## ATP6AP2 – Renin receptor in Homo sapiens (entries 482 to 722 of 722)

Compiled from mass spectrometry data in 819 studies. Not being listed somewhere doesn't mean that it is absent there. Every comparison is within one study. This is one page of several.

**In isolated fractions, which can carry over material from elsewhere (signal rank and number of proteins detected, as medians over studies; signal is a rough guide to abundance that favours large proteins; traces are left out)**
- MHCC97L cells, culture medium  #200 of 1100 (1 study)
- A431 cells, culture medium  #210 of 1100 (1 study)
- AGS cells, extracellular vesicles (Homo sapiens with Helicobacter pylori)  #250 of 1600 (1 study)
- induced pluripotent stem cells, culture medium  #260 of 1600 (1 study)
- JEG-3 cells, extracellular vesicles  #260 of 1600 (1 study)
- H2228 cells, culture medium  #260 of 1300 (1 study)
- HT-29 cells, culture medium  #330 of 2200 (1 study)
- nasal epithelial cells, mucus  #480 of 4000 (1 study)
- SW1573 cells, culture medium  #240 of 970 (1 study)
- cerebrospinal fluid, bead-enriched fraction  #240 of 880 (1 study)
- HBEC34-KT cells, culture medium  #580 of 5000 (1 study)
- HT-29 cells, extracellular vesicles  #400 of 2300 (1 study)
- adipocytes, culture medium  #330 of 1600 (1 study)
- COLO 205 cells, culture medium  #390 of 2200 (1 study)
- cerebral organoids, extracellular vesicles  #300 of 1300 (1 study)
- MIA PaCa-2 cells, culture medium  #430 of 2600 (2 studies, 310 to 540)
- MCF7 cells, extracellular vesicles  #440 of 2600 (1 study)
- HEK293T cells, SEC61b-positive ER membrane vesicles  #360 of 1700 (1 study)
- SHEP21N cells, membranes  #500 of 3200 (1 study)
- iPSC-derived cardiomyocytes, culture medium  #350 of 1500 (1 study)
- HEK293T cells, REEP5-positive ER membrane vesicles  #560 of 3700 (1 study)
- lung cancer cell lines, culture medium  #600 of 4100 (1 study)
- urine, extracellular vesicles  #390 of 1700 (5 studies, 200 to 760)
- pancreatic cancer cell lines, culture medium  #510 of 2900 (2 studies, 370 to 660)
- SK-N-BE(2)-C cells, plasma membrane  #670 of 4900 (1 study)
- H522 cells, culture medium  #340 of 1300 (1 study)
- glioblastoma cells, mitochondria-associated membranes  #860 of 7500 (1 study)
- SK-N-AS cells, plasma membrane  #660 of 4400 (1 study)
- cancer-associated fibroblasts, culture medium  #660 of 4100 (1 study)
- HUVEC, culture medium  #570 of 3100 (1 study)
- colorectal cancer cell lines, culture medium  #660 of 4100 (1 study)
- HEK293T cells, lysosomes  #560 of 2700 (1 study)
- PANC-1 cells, culture medium  #510 of 2200 (2 studies, 360 to 650)
- ARPE-19 cells, late endosomes  #530 of 2400 (1 study)
- HCT116 cells, culture medium  #540 of 2400 (2 studies, 460 to 620)
- bronchial epithelial cells, mucus  #700 of 4000 (1 study)
- dental pulp stem cells, culture medium  #550 of 2300 (1 study)
- induced pluripotent stem cells, mitochondria-enriched membranes  #660 of 3300 (1 study)
- HEK293T cells, mitochondria  #640 of 2900 (1 study)
- ASC52telo cells, extracellular vesicles  #750 of 3700 (1 study)
- HNSCC cell lines, culture medium  #680 of 3000 (1 study)
- HEK293T cells, extracellular vesicles  #660 of 2500 (1 study)
- SW480 cells, culture medium  #800 of 3700 (2 studies, 380 to 1200)
- U2OS cells, mitochondria  #620 of 2100 (1 study)
- U2OS cells, mitochondria-enriched membranes  #870 of 3900 (1 study)
- vascular smooth muscle cells, extracellular vesicles  #870 of 3900 (1 study)
- neuroblastoma xenograft, plasma membrane  #940 of 4400 (1 study)
- HEK293 cells, mitochondria  #1200 of 7000 (2 studies, 1100 to 1300)
- NCI-H358 cells in decellularized lung scaffold, extracellular matrix extract (Homo sapiens with Rattus norvegicus)  #780 of 3000 (1 study)
- MDA-MB-231 cells, culture medium  #810 of 2800 (2 studies, 740 to 870)
- Expi293F cells, extracellular vesicles  #830 of 2900 (1 study)
- PNT2 cells, membranes  #900 of 3000 (1 study)
- rhabdomyosarcoma cells, membranes  #1100 of 4500 (1 study)
- NB-EBC1 cells, plasma membrane  #1200 of 5000 (1 study)
- hippocampus, RIPA buffer extract  #1200 of 4200 (1 study)
- PC-3 cells, membranes  #1200 of 4600 (1 study)
- iPSC-derived cardiac fibroblast matrix, decellularized extracellular matrix  #1400 of 5700 (1 study)
- retinal pigment epithelium, mitochondria-enriched fraction  #1200 of 4100 (1 study)

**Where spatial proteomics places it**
- endoplasmic reticulum  Flp-In 293 cells, MRC-5 cells, fibroblasts, U2OS cells, HEK293 cells, THP-1 cells, CFBE41o- cells, A549 cells

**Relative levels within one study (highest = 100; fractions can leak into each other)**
- autonomic ganglia cancer cell lines 100, prostate cancer cell lines 78, central nervous system cancer cell lines 70, upper aerodigestive tract cancer cell lines 66, down to haematopoietic and lymphoid cancer cell lines 36
- BT-549 cells 100, MCF7 cells 62, HCC70 cells 61, HCC1569 cells 60, down to HCC1187 cells 46
- BT-549 cells 100, MDA-MB-453 cells 73, HCC2157 cells 63, MDA-MB-468 cells 58, down to HCC1599 cells 31
- Kupffer cells 100, hepatic stellate cells 94, liver sinusoidal endothelial cells 37, hepatocytes 5
- HT-29 cells 100, induced pluripotent stem cells 87, RKO cells 55
- embryonic stem cells 100, embryoid bodies 75, foreskin fibroblasts 56
- HL-60 cells 100, U-937 cells 89, Mono-Mac-6 cells 83, MM6 cells 80, down to RS4;11 cells 17
- SK-MEL-3 cells 100, SH-4 cells 69, SK-MEL-1 cells 59, G-361 cells 43, down to A375 cells 17
- TT cells 100, KYSE-270 cells 95, SU.86.86 cells 53, COR-L24 cells 48
- HuH-1 cells 100, HuH-6 cells 76, SNU-387 cells 58, PLC/PRF/5 cells 58, down to Hep3B cells 13
- MCF7 cells 100, SK-MEL-2 cells 69, A431 cells 57, SK-MEL-147 cells 47, down to K562 cells 24
- MIA PaCa-2 cells 100, SW1990 cells 96, Panc 10.05 cells 94, PANC-1 cells 85, down to HPAC cells 52
- HuH-1 cells 100, Huh-6 cells 76, SNU-387 cells 58, PLC/PRF/5 cells 58, down to Hep3B cells 13
- NCI-H1437 cells culture medium 100, NCI-H1975 cells culture medium 94, NCI-H23 cells culture medium 12
- astrocytes 100, GIN31 cells 74, GIN8 cells 60, GIN28 cells 25
- GIN31 cells membranes 100, GIN8 cells membranes 67, astrocytes membranes 65, GIN28 cells membranes 36
- fractions of HEK293T cells: REEP5-positive ER membrane vesicles 100, microsomes 12, whole 5
- fractions of HEK293T cells: SEC61b-positive ER membrane vesicles 100, microsomes 22, whole 13

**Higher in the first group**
- human 22Rv1 prostate cancer cells; long-term zinc treatment vs untreated: 2.3x (n=3)
- human A549 lung carcinoma cells (lysate); actinomycin D + nutlin-3a vs untreated: 3.5x (n=3)
- human ASC/TERT1 adipose-derived mesenchymal stem cells carrying an empty vector; osteogenic induction for 14 days vs growth medium (day 0), mock control cells: 1.5x (n=3)
- human bone marrow-derived mesenchymal stromal cells expanded in culture; adipogenic differentiation (14 days) vs undifferentiated: 1.8x (n=5)
- extracellular vesicles isolated from the interstitium of human colon tissue; colon tumour vs non-tumour mucosa: 1.4x (n=10)
- newly synthesized secreted proteins in culture medium of patient-derived colon organoids; microsatellite stable colorectal cancer vs healthy colon: 4.6x (n=3)
- primary human coronary artery endothelial cells cultured for 7 days; 1% O2 vs 20% O2 for 7 days: 1.6x (n=5)
- 10-week cortical organoids differentiated from human induced pluripotent stem cells vs human induced pluripotent stem cells (UCLiOO017-A-1 line); cortical organoids (IDMA medium) vs undifferentiated iPSCs: 2.7x (n=3)
- 10-week cortical organoids differentiated from human induced pluripotent stem cells vs human induced pluripotent stem cells (UCLiOO017-A-1 line); cortical organoids (BrainPhys medium) vs undifferentiated iPSCs: 4.6x (n=3)
- cultured human cells (FamC set); Torin plus ATR inhibitor vs Torin alone: 1.5x (n=4)
- cultured human cells (FamB set); Torin plus ATR inhibitor vs Torin alone: 1.5x (n=4)
- cultured human cells; STM METTL3 inhibitor vs DMSO: 1.3x (n=4)
- adipocytes differentiated in culture from stromal vascular fraction cells of human subcutaneous adipose tissue; rosiglitazone vs solvent control: 2.5x (n=7)
- serum-free conditioned medium (secretome) of human DLD1 colorectal cancer cells; TXNIP knockout vs non-targeting control: 1.4x (n=3)
- microdissected parenchymal regions of pancreas from pancreatic ductal adenocarcinoma patients; neoplastic parenchyma vs histologically healthy acinar parenchyma: 2.1x (n=9)
- human HCT-116 colon cancer cells; CB039 (24 h) vs DMSO: 1.5x (n=4)
- human HCT116 cells; indisulam (24 h) vs DMSO: 1.6x (n=6)
- human HEK293T cells; chronic heat stress 39 °C for 4 days vs 37 °C, wild type: 1.8x (n=3)
- human HEK293T cells; chronic heat stress 39 °C for 4 days vs 37 °C, Hsp90α knockout: 1.5x (n=3)
- human HEK293T cells; MG132 vs DMSO in complete medium: 2.4x (n=4)
- lysosomes purified from human HEK293T cells; LYSET knockout vs wild type: 1.9x (n=3)
- human HFF-1 foreskin fibroblasts; HCMV infection (48 h) vs mock, in wild-type cells: 1.8x (n=4)
- human HFF-1 foreskin fibroblasts; HCMV infection (72 h) vs mock, in wild-type cells: 2.2x (n=4)
- human HFFF-TERT fibroblasts; MG132 (from 2 h after infection) vs no MG132, in vaccinia virus infection at 12 h: 5.7x (n=3)
- human HT-1080 fibrosarcoma cells; miR-940 overexpression vs control pre-miR transfection: 1.6x (n=4)
- human HT-1080 fibrosarcoma cells; RSL3 vs vehicle (DMSO): 1.4x (n=3)
- proliferative early-passage human IMR90 lung fibroblasts; Inflachromene (5 days) vs untreated: 1.7x (n=3)
- proliferative early-passage human IMR90 lung fibroblasts; DMAG-17 (3 days) vs untreated: 1.6x (n=3)
- proliferative early-passage human IMR90 lung fibroblasts; hydrogen peroxide (2 h, lysed 24 h later) vs untreated: 1.5x (n=3)
- human hiPSC-derived Ngn2-induced neurons vs human hiPSCs; Ngn2-induced neurons (18 days) vs hiPSCs: 2x (n=2)
- human Ff-I01 iPSCs differentiated into hepatocyte-like cells in 2D culture; day 4 of differentiation vs day 0 iPSCs: 2.2x (n=2)
- human Ff-I01 iPSCs differentiated into hepatocyte-like cells in 2D culture; day 7 of differentiation vs day 0 iPSCs: 3.9x (n=3)
- human Ff-I01 iPSCs differentiated into hepatocyte-like cells in 2D culture; day 9 of differentiation vs day 0 iPSCs: 3.2x (n=3)
- human Ff-I01 iPSCs differentiated into hepatocyte-like cells in 2D culture; day 11 of differentiation vs day 0 iPSCs: 4x (n=3); this study has 3 more such comparisons
- human LM3 hepatocellular carcinoma cells; MALAT1 knockdown vs negative control: 4.3x (n=3)
- human LNCaP prostate cancer cells vs human RWPE-1 benign prostate epithelial cells; LNCaP prostate cancer cells vs benign RWPE-1 cells, both in MEM: 1.9x (n=3)
- human LNCaP cells grown in charcoal-stripped serum medium; 10 nM R1881 vs ethanol vehicle: 1.5x (n=3)
- human LUHMES cells differentiated towards neurons in culture; day 15 of differentiation vs day 0, wild type: 1.7x (n=3)
- lung tissue of non-small cell lung cancer patients; lung tumor vs normal tumor-adjacent tissue: 1.5x (n=25)
- membrane proteins from human lung adenocarcinoma cell lines; CL1-5 cell line vs CL1-0 cell line: 1.6x (n=3)
- monocyte-derived myeloid cells from healthy human blood donors vs monocytes from healthy human blood donors; M1 macrophages vs monocytes: 3.5x (n=3)
- monocyte-derived myeloid cells from healthy human blood donors vs monocytes from healthy human blood donors; M2 macrophages vs monocytes: 3.4x (n=3)
- human MCF7 breast cancer cells; long-term estrogen-deprived (LTED) vs parental, both serum-starved and unstimulated: 1.9x (n=3)
- human MCF7 breast cancer cells; tamoxifen-resistant (TAMR) vs parental, both serum-starved and unstimulated: 1.8x (n=3)
- human MCF7 breast cancer cells; long-term estrogen-deprived (LTED) cells in their own estrogen-free medium vs parental cells in normal medium: 1.8x (n=3)
- human MCF7 breast cancer cells; tamoxifen-resistant (TAMR) cells with 4-hydroxytamoxifen vs parental cells in normal medium: 1.6x (n=3)
- human MCF7 breast cancer cells; long-term estrogen deprivation vs parental regular medium: 1.9x (n=3)
- human MDA-MB-231 triple-negative breast cancer cells; radioresistant vs parental (radiosensitive): 2.5x (n=3)
- human NCI-H510 small cell lung cancer cells with doxycycline-inducible ONECUT2; ONECUT2 induction with doxycycline vs uninduced: 1.6x (n=4)
- pancreatic cells differentiated in vitro from human embryonic stem cell line HUES8; day 59 duct-like organoids vs day 13 pancreatic progenitors: 1.5x (n=3)
- human PaTu-8988T pancreatic cancer cells; 5 uM brequinar (24 h) vs DMSO: 1.3x (n=3)
- human PC3 prostate cancer cells vs human RWPE-1 benign prostate epithelial cells; PC3 prostate cancer cells vs benign RWPE-1 cells, both in MEM: 1.6x (n=3)
- single human PC3 prostate cancer cells; cisplatin-induced drug-resistant cells vs parental: 2.4x (n=72)
- laser-microdissected cells from formalin-fixed prostate tissue of a patient with signet ring cell carcinoma; signet ring carcinoma cells vs non-cancerous epithelial cells: 2.9x (n=3)
- human PSN1 pancreatic cancer cells; JNJ-64619178 plus indisulam (96 h) vs DMSO: 1.7x (n=8)
- human ReNcell neural stem cells differentiated into neurons; day 18 vs day 0 of neuronal induction, 2D culture: 1.8x (n=2)
- in vitro differentiated human SGBS adipocytes; rosiglitazone vs DMSO (8 days): 1.6x (n=3)
- in vitro differentiated human SGBS adipocytes; 10 µM TBBPS vs DMSO (8 days): 1.7x (n=4)
- in vitro differentiated human SGBS adipocytes; 10 µM TCBPS vs DMSO (8 days): 1.5x (n=4)
- patient-derived SU-DIPGXIII diffuse midline glioma cells; FB23-2 (8 µM, 24 h) vs DMSO: 2.4x (n=3)
- PMA-differentiated human THP-1 macrophages vs human THP-1 cells; PMA-differentiated M0 macrophages vs undifferentiated THP-1 monocytes: 2.1x (n=3)
- human UM-Chor1 chordoma cells expressing Cas9; TBXT-inhibiting DARPin D4 vs control DARPin E3_5, both with non-targeting sgRNA: 2.1x (n=3)
- human UM-Chor1 chordoma cells expressing Cas9; TBXT-inhibiting DARPin D4 vs control DARPin E3_5, both with IGFBP3 knockout: 1.5x (n=3)
- human VCaP prostate cancer cells after 2 days in hormone-deprived medium; 1 nM R1881 for 28 h vs DMSO: 1.5x (n=3)
- tissue-engineered human veins; reconditioning with whole blood vs decellularized: 1.3x (n=15)
- human WERI-RB1 retinoblastoma cells; etoposide-resistant WERI-ETOR vs parental WERI-RB1: 1.5x (n=5)

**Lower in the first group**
- human A549-ACE2 cells; SARS-CoV-2 infection (24 h) vs uninfected: 1.7x (n=2)
- brain organoids derived from human induced pluripotent stem cells; prototypic OROV BeAn infection vs mock: 4.6x (n=3)
- brain organoids derived from human induced pluripotent stem cells; novel reassortant OROV infection vs mock: 2.9x (n=3)
- human Calu-3 cells; SARS-CoV-2 infection (24 h) vs mock: 2.1x (n=3)
- cerebrospinal fluid from human donors; 1% blood spike-in vs no blood: 19x (n=4)
- cultured human cells (FamC set); Torin vs DMSO: 1.4x (n=4)
- human cultured cells; cysteine vs untreated: 1.6x (n=3)
- conditioned medium of human DiFi colorectal cancer cells; 3D bioreactor vs 2D plate culture, exomeres: quantified only in Exomere 2D (n=3)
- conditioned medium of human DiFi colorectal cancer cells; 3D bioreactor vs 2D plate culture, supermeres: quantified only in Supermere 2D (n=3)
- embryoid bodies differentiated from human HS980 embryonic stem cells vs human HS980 embryonic stem cells; embryoid body differentiation vs undifferentiated stem cells: 1.3x (n=3)
- human HCC827 lung adenocarcinoma cells; gefitinib-resistant HCC827/GR vs parental HCC827: 2.7x (n=3)
- human HEK293 cells; BI03058451 (1 µM, 24 h) vs DMSO: 1.8x (n=3)
- human HEK293 cells; cycloheximide (100 µg/ml, 24 h) vs DMSO: 1.8x (n=3)
- human HEK293 cells; CC-885 (1 µM, 24 h) vs DMSO: 1.8x (n=3)
- human HEK cells with inducible His-tagged SPG7; doxycycline-induced SPG7 E409Q vs uninduced (DMSO): 1.6x (n=5)
- human HEK293T cells; DMAC1 knockout vs wild type: 1.8x (n=3)
- human HEK293T cells; NDUFA8 knockout vs wild type: 1.5x (n=3)
- human HEK293T cells; NDUFS2 knockout vs wild type: 1.5x (n=3)
- hepatic progenitor cells (day 9 of differentiation) derived from human embryonic stem cells; HNF4A SUMO consensus motif mutant (K365R, D367A) vs wild type, at day 9: 1.5x (n=4)
- human HFFF-TERT fibroblasts; vaccinia virus 8 h vs 18 h mock: 1.3x (n=3)
- human HFFF-TERT telomerase-immortalised foreskin fibroblasts; MVA infection (8 h) vs mock-infected: 1.8x (n=2)
- human HFFF-TERT telomerase-immortalised foreskin fibroblasts; MVA infection (12 h) vs mock-infected: 2.4x (n=2)
- human HFFF-TERT telomerase-immortalised foreskin fibroblasts; MVA infection (18 h) vs mock-infected: 2.5x (n=2)
- human HFFF-TERT telomerase-immortalised foreskin fibroblasts; MVA infection with cytosine arabinoside (18 h) vs mock-infected: 2.3x (n=2)
- human Huh7.5 hepatoma cells transduced with lentivirus; Zika virus infection vs mock, in empty-vector control cells: 12x (n=4)
- human Huh7.5 hepatoma cells transduced with lentivirus; dengue virus 2 infection vs mock, in empty-vector control cells: 11x (n=5)
- induced hepatocytes differentiated from human iPSCs in culture vs human induced pluripotent stem cells; induced hepatocytes vs iPSCs, both control: 2.3x (n=5)
- H9 human embryonic stem cells differentiating into induced neurons by NGN2 induction; day 4 vs day 0 of neuronal differentiation: 1.6x (n=2)
- H9 human embryonic stem cells differentiating into induced neurons by NGN2 induction; day 6 vs day 0 of neuronal differentiation: 1.6x (n=2)
- H9 human embryonic stem cells differentiating into induced neurons by NGN2 induction; day 8 vs day 0 of neuronal differentiation: 1.7x (n=2)
- H9 human embryonic stem cells differentiating into induced neurons by NGN2 induction; day 10 vs day 0 of neuronal differentiation: 1.7x (n=2)
- H9 human embryonic stem cells differentiating into induced neurons by NGN2 induction; day 12 vs day 0 of neuronal differentiation: 1.9x (n=2)
- human iPSC-derived (KOLF2.1J) neurons differentiated for 21 days; HSV-1 (MOI 0.1, 5 days) vs mock infection: 1.7x (n=3)
- human iPSC-derived (KOLF2.1J) neurons differentiated for 21 days; HSV-1 (MOI 1, 5 days) vs mock infection: 1.9x (n=3)
- human K029A melanoma cells; chronic BRAF-inhibitor resistant vs parental, both DMSO-treated: 1.9x (n=3)
- fresh-frozen tumour tissue from patients with liver or bile duct cancers; hepatocellular carcinoma vs intrahepatic cholangiocarcinoma on normal liver: 3.5x (n=6)
- human MDA-MB-435 cells; CPYPP (10 µM, 24 h) vs untreated: 1.5x (n=2)
- extracellular vesicles secreted by human MOLM-14 acute myeloid leukemia cells; 100 nM crenolanib vs DMSO control: 1.9x (n=3)
- extracellular vesicles secreted by human MOLM-14 acute myeloid leukemia cells; 10 nM crenolanib plus 50 nM HPI-1 vs DMSO control: 1.9x (n=3)
- in vitro polarized macrophages derived from blood monocytes of healthy donors; M1 polarization (LPS + IFN-gamma) vs M2 polarization (IL-4 + IL-13): 1.9x (n=3)
- human NCI-H1944 lung adenocarcinoma cells; IFN-γ (24 h) vs no IFN-γ, both with PTP4A1 siRNA: 1.3x (n=3)
- hSYN1::dTomato-positive cells FACS-sorted from telencephalic organoids grown from human H9 dual reporter stem cells; day 120 vs day 40 in hSYN1::dTomato+ neurons: 1.4x (n=3)
- conditioned medium of human pancreatic stellate cells; SHP099 vs DMSO: 2x (n=3)
- human induced pluripotent stem cell-derived retinal pigment epithelium monolayers; 12 h after enzymatic dissociation vs undissociated monolayer: 1.4x (n=3)
- human induced pluripotent stem cell-derived retinal pigment epithelium monolayers; 48 h after enzymatic dissociation vs undissociated monolayer: 1.3x (n=3)
- human RWPE-1 benign prostate epithelial cells; KSFM vs MEM culture medium in RWPE-1 cells: 2x (n=3)
- human SW620 colorectal adenocarcinoma cells vs human SW480 colorectal adenocarcinoma cells; SW620 vs SW480 cells: 1.4x (n=3)
- human THP-1 cells; Semliki Forest virus infection vs mock: 1.5x (n=4)
- PMA-differentiated human THP-1 macrophages; MVA infection (4 h) vs mock-infected (4 h): 1.4x (n=2)
- PMA-differentiated human THP-1 macrophages; MVA infection (12 h) vs mock-infected (12 h): 2x (n=2)
- PMA-differentiated human THP-1 macrophages; MVA infection with cytosine arabinoside (12 h) vs mock-infected (12 h): 2.2x (n=2)
- human U1 promonocytic cells latently infected with HIV-1; DON vs untreated: 1.3x (n=3)
- human U937 promonocytic cells; DON vs untreated: 1.4x (n=3)
- human U937 promonocytic cells; DON plus prostratin vs untreated: 1.4x (n=3)

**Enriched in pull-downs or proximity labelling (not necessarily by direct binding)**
- anti-FLAG pull-downs from human 293FT cells; FLAG-SPSB1 pull-down vs empty vector pull-down: 9.2x (n=4)
- anti-HA pull-downs from human A549 cells constitutively expressing HA-tagged proteins; HA-calnexin pull-down vs HA tag alone, mock-infected: quantified only in CNX mock (n=4)
- anti-HA pull-downs from human A549 cells expressing HA-tagged viral proteins; HA-SARS-CoV-2 NSP6 pull-down vs control pull-down: quantified only in SARS2 NSP6 (n=4)
- anti-Strep pull-downs from human HEK293 Flp-In T-REx cells inducibly expressing SH-tagged bait; SH-SZT2 pull-down (starved) vs SH-GFP pull-down: 19x (n=6)
- anti-FLAG pull-downs from human Flp-In T-REx HEK293 cells inducibly expressing V5-FLAG-tagged GCase or empty vector; wild-type GCase pull-down vs empty vector control: 3.3x (n=2)
- anti-FLAG pull-downs from human Flp-In T-REx HEK293 cells inducibly expressing V5-FLAG-tagged GCase or empty vector; L444P GCase pull-down vs empty vector control: 3.6x (n=2)
- streptavidin pull-downs of biotinylated proteins from human HEK293 cells; TurboID-CFTR WT pull-down vs non-transfected cells: quantified only in TurboID-CFTR WT (n=4)
- anti-ALFA pull-downs from human HEK293T CNX knockout cells; ALFA-calnexin pull-down vs empty vector pull-down: quantified only in ALFA-CNX (n=3)
- streptavidin pull-downs of biotinylated proteins from human HEK293T cells transiently expressing APEX2 fusion proteins; GPER1-APEX2 proximity labelling vs APEX2-NES control: 3.5x (n=3)
- streptavidin pull-downs of biotinylated proteins from human HEK293T cells transiently expressing APEX2 fusion proteins; GPER1-APEX2 with estradiol vs APEX2-NES control: 3.7x (n=3)
- anti-FLAG pull-downs from human HEK293T cells co-expressing PLD3 and FICD; PLD3-FLAG pull-down vs untagged PLD3 control: 24x (n=3)
- anti-myc pull-downs from human HEK293T cells; EMC1-myc (Bpa variants) pull-down vs empty vector control: 5.4x (n=4)
- streptavidin pull-downs from ER membrane fractions of human HEK293T cells treated with oleic acid; TurboID-TMEM120A vs TurboID-NES: 12x (n=3)
- streptavidin pull-downs of biotinylated proteins from human HMC-1.2 mast cell leukemia cells expressing IRE1α-TurboID vs streptavidin pull-downs of biotinylated proteins from human HMC-1.2 mast cell leukemia cells expressing V5-TurboID; IRE1α-TurboID vs V5-TurboID control, both with DMSO: quantified only in IRE1a DMSO (n=3)
- StcE E447D mucin pull-downs from human K562 leukemia cell lysate vs human K562 leukemia cell lysate; StcE E447D pull-down vs unenriched lysate: 9.3x (n=3)
- BioID proximity-labelled proteins from human T-REx HEK293 cells; Env BioID vs negative control: 18x (n=4)
- BioID proximity-labelled proteins from human T-REx HEK293 cells; NS2A BioID vs negative control: 37x (n=3)
- BioID proximity-labelled proteins from human T-REx HEK293 cells; NS2B BioID vs negative control: 23x (n=4)
- BioID proximity-labelled proteins from human T-REx HEK293 cells; NS4A BioID vs negative control: 58x (n=4)
- BioID proximity-labelled proteins from human T-REx HEK293 cells; NS4B BioID vs negative control: 34x (n=4)
- APEX2 proximity-labelling streptavidin pull-downs from human U2OS Flp-In T-REx cells expressing mitochondria-anchored FRB-FIS1; APEX2-ULK1-K46I vs APEX2 alone, both tethered to mitochondria: 3.7x (n=3)

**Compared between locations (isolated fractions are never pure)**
- Homo sapiens A549 cells; late vs early endosomes, infected without amphotericin B: 1.6x higher (n=3)
- archival FFPE triple-negative breast cancer tissue, laser-microdissected cellular neighborhoods; immune-enriched vs tumor-enriched cellular neighborhood: 1.7x lower (n=4)
- Homo sapiens cardiac progenitor cells extracellular vesicles; P1 subpopulation vs unfractionated bulk sEVs: 2.7x lower (n=4)
- small extracellular vesicles from human cardiac progenitor cell cultures, SEC-separated; P1 vs P2 subpopulation: 2.4x lower (n=4)
- Homo sapiens CD4+ T cells; membrane/organelle fraction vs cytosol, resting cells: 2.9x higher (n=3)
- cortical brain tissue of healthy adult humans; isolated cerebral vessels vs bulk cortical tissue: 3x higher (n=4)
- Homo sapiens cerebrospinal fluid; extracellular vesicles vs input CSF: 11x higher (n=2, technical repeats)
- Homo sapiens; foreskin fibroblasts vs HS980 embryonic stem cells: 1.8x lower (n=3)
- Homo sapiens foreskin fibroblasts; nuclear vs cytoplasmic fraction, mock-infected: 4.1x higher (n=3)
- Homo sapiens HEK293F cells; nuclear fraction vs cytoplasmic fraction: 2.3x lower (n=4)
- human HEK293T cells expressing cleavable epitope-tagged REEP5; microsomes vs cell lysate: 2.3x higher (n=3)
- human HEK293T cells expressing cleavable epitope-tagged SEC61b; microsomes vs cell lysate: 1.6x higher (n=3)
- Homo sapiens; hepatic stellate cells vs hepatocytes: 20x higher (n=3)
- Homo sapiens; hiPS cells vs HEK293 cells, both carrying inducible KRAB-dCas9: 1.8x higher (n=3)
- Homo sapiens iPSC-derived cortical neurons; neurites vs somata, wild-type ZNF804A: 2.5x lower (n=5)
- Homo sapiens; KURAMOCHI vs CAOV3 cells: 2.6x lower (n=6)
- Homo sapiens; liver sinusoidal endothelial cells vs hepatocytes: 7.3x higher (n=3)
- human neural stem cells; nucleus vs cytosol: 1.7x higher (n=4)
- Homo sapiens; hSYN1::dTomato+ neurons vs SOX2::EGFP+ progenitors at day 40: 1.8x higher (n=3)
- Homo sapiens; ductal organoids vs exocrine tissue: quantified only in Ductal organoids (n=2)
- Homo sapiens; islets vs exocrine tissue, non-pregnant: 4.3x higher (n=6)
- Homo sapiens; RKO cells vs iPSCs: 1.6x lower (n=3)
- Homo sapiens trophectoderm stem cells; extruded nanovesicles vs whole cell lysate: 2.4x higher (n=5)